AGRN (Agrin) in Felis catus [A0ABI7YBZ4]

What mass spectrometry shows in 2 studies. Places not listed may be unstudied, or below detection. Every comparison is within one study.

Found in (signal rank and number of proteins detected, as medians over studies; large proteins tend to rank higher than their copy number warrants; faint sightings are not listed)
renal cortex	no. 470 of 2600 (1 study)
renal medulla	no. 920 of 2400 (1 study)
blood serum	no. 880 of 1600 (1 study)